## ZDHHC15 hole-mutant versus wild-type probe labelling in human PANC-1 pancreatic cancer cells

ZDHHC15 is a palmitoyl transferase that S-acylates cysteines on its substrate proteins. PANC-1 cells overexpressing either wild-type ZDHHC15 or an engineered Y184G 'hole' mutant were labelled with an alkyne-tagged 20-carbon fatty acid probe carrying a cyclopropyl 'bump' sized for the mutant's enlarged pocket. Labelled proteins were clicked to biotin and enriched before label-free quantification. Proteins favoured with the mutant are candidate ZDHHC15 substrates.

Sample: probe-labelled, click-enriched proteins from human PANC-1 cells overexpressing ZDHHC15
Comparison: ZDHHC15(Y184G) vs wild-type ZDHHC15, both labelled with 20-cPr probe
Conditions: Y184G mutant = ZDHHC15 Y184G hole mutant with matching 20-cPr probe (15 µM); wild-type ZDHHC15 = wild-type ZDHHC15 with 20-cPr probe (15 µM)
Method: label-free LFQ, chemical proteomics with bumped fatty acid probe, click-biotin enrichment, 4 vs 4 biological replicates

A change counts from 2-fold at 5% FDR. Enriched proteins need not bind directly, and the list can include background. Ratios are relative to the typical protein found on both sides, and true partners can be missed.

Of 954 proteins tested, 62 were enriched.

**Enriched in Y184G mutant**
TMX2 Thioredoxin-related transmembrane protein 2 [Q9Y320]; 56×, 4/4 agree, q=3e-06
ADAM10 Disintegrin and metalloproteinase domain-containing protein 10 [O14672]; 32×, 4/4 agree, q=5e-08
CYB5B Cytochrome b5 type B [O43169]; 26×, 4/4 agree, q=7e-07
TAP1 Antigen peptide transporter 1 [Q03518]; 17×, 4/4 agree, q=5e-07
ATL3 Atlastin-3 [Q6DD88]; 11×, 4/4 agree, q=2e-06
PTRH2 Peptidyl-tRNA hydrolase 2, mitochondrial [Q9Y3E5]; 8.2×, 4/4 agree, q=6e-09
CKAP4 Cytoskeleton-associated protein 4 [Q07065]; 6.4×, 4/4 agree, q=6e-09
SERINC1 Serine incorporator 1 [Q9NRX5]; 5.8×, 4/4 agree, q=4e-05
MTDH Protein LYRIC [Q86UE4]; 5.1×, 4/4 agree, q=2e-07
VAMP3 Vesicle-associated membrane protein 3 [Q15836]; 4.9×, 4/4 agree, q=9e-06
SCAMP1 Secretory carrier-associated membrane protein 1 [O15126]; 4.8×, 4/4 agree, q=1e-07
SUN1 SUN domain-containing protein 1 [O94901]; 4.8×, 4/4 agree, q=2e-05
TMEM97 Sigma intracellular receptor 2 [Q5BJF2]; 4.5×, 4/4 agree, q=2e-06
SCAMP3 Secretory carrier-associated membrane protein 3 [O14828]; 4.4×, 4/4 agree, q=3e-08
GPX8 Probable glutathione peroxidase 8 [Q8TED1]; 4.3×, 4/4 agree, q=3e-07
CD81 CD81 antigen [P60033]; 4.3×, 4/4 agree, q=3e-05
CD63 CD63 antigen [P08962]; 3.9×, 4/4 agree, q=0.0007
CD151 CD151 antigen [P48509]; 3.7×, 4/4 agree, q=7e-07
SCAMP2 Secretory carrier-associated membrane protein 2 [O15127]; 3.6×, 4/4 agree, q=8e-05
TM9SF4 Transmembrane 9 superfamily member 4 [Q92544]; 3.5×, 4/4 agree, q=0.002
ATP2A2 Sarcoplasmic/endoplasmic reticulum calcium ATPase 2 [P16615]; 3.4×, 4/4 agree, q=3e-08
SLC38A2 Sodium-coupled neutral amino acid symporter 2 [Q96QD8]; 3.3×, 4/4 agree, q=0.0003
SLC35B2 Adenosine 3'-phospho 5'-phosphosulfate transporter 1 [Q8TB61]; 3.2×, 4/4 agree, q=6e-05
VAMP7 Vesicle-associated membrane protein 7 [P51809]; 3.2×, 4/4 agree, q=7e-05
ARL6IP6 ADP-ribosylation factor-like protein 6-interacting protein 6 [Q8N6S5]; 3.2×, 4/4 agree, q=0.0001
SCARB2 Lysosome membrane protein 2 [Q14108]; 3.1×, 4/4 agree, q=0.0002
MICAL2 [F-actin]-monooxygenase MICAL2 [O94851]; 2.8×, 4/4 agree, q=0.0003
ZDHHC15 Palmitoyltransferase ZDHHC15 [Q96MV8]; 2.8×, 4/4 agree, q=8e-05
HMOX2 Heme oxygenase 2 [P30519]; 2.6×, 4/4 agree, q=6e-06
KIAA0319L Dyslexia-associated protein KIAA0319-like protein [Q8IZA0]; 2.6×, 4/4 agree, q=0.002
MICB MHC class I polypeptide-related sequence B [Q29980]; 2.5×, 4/4 agree, q=0.0001
TFRC Transferrin receptor protein 1 [P02786]; 2.5×, 4/4 agree, q=3e-08
SLC25A11 Mitochondrial 2-oxoglutarate/malate carrier protein [Q02978]; 2.5×, 4/4 agree, q=0.0002
LMF2 Lipase maturation factor 2 [Q9BU23]; 2.4×, 4/4 agree, q=0.0001
MREG Melanoregulin [Q8N565]; 2.4×, 4/4 agree, q=0.0005
BCAP31 B-cell receptor-associated protein 31 [P51572]; 2.4×, 4/4 agree, q=0.0002
MYADM Myeloid-associated differentiation marker [Q96S97]; 2.3×, 4/4 agree, q=0.0003
LAMTOR1 Ragulator complex protein LAMTOR1 [Q6IAA8]; 2.3×, 4/4 agree, q=0.0001
DERL1 Derlin-1 [Q9BUN8]; 2.1×, 4/4 agree, q=0.001
FAM219A Family with sequence similarity 219 member A [A0A0A0MRW2]; 2×, 4/4 agree, q=0.001

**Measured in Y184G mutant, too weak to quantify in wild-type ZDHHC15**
IFITM3/IFITM1/IFITM2 Interferon-induced transmembrane protein 3 [Q01628]; 4/4 replicates
NUP210 Nuclear pore membrane glycoprotein 210 [Q8TEM1]; 4/4 replicates
SERINC3 Serine incorporator 3 [Q13530]; 4/4 replicates
CTDNEP1 CTD nuclear envelope phosphatase 1 [O95476]; 4/4 replicates
STX8 Syntaxin-8 [Q9UNK0]; 4/4 replicates
ERGIC3 Endoplasmic reticulum-Golgi intermediate compartment protein 3 [Q9Y282]; 4/4 replicates
M6PR Cation-dependent mannose-6-phosphate receptor [P20645]; 4/4 replicates
CLDN3 Claudin-3 [O15551]; 4/4 replicates
SLC38A1 Sodium-coupled neutral amino acid symporter 1 [Q9H2H9]; 4/4 replicates
TMEM43 Transmembrane protein 43 [Q9BTV4]; 4/4 replicates
STX7 Syntaxin-7 [O15400]; 4/4 replicates
JAM3 Junctional adhesion molecule C [Q9BX67]; 4/4 replicates
ZMPSTE24 CAAX prenyl protease 1 homolog [O75844]; 4/4 replicates
SQLE Squalene monooxygenase [Q14534]; 4/4 replicates
C18orf32 UPF0729 protein C18orf32 [Q8TCD1]; 4/4 replicates
CD9 CD9 antigen [P21926]; 4/4 replicates
RRAS2 Ras-related protein R-Ras2 [P62070]; 4/4 replicates
AGPAT1 1-acyl-sn-glycerol-3-phosphate acyltransferase alpha [Q99943]; 4/4 replicates
STIM1 Stromal interaction molecule 1 [Q13586]; 4/4 replicates
MANBAL Protein MANBAL [Q9NQG1]; 4/4 replicates
ERGIC2 Endoplasmic reticulum-Golgi intermediate compartment protein 2 [Q96RQ1]; 4/4 replicates
TMEM185B Transmembrane protein 185B [Q9H7F4]; 4/4 replicates

The enriched proteins are overwhelmingly membrane proteins, including tetraspanins (CD63, CD81, CD151), SCAMP family members, SNAREs (VAMP3, VAMP7, STX7, STX8) and ER proteins such as TMX2, CKAP4 and ATP2A2. ZDHHC15 itself is also higher, consistent with probe loading onto the mutant enzyme.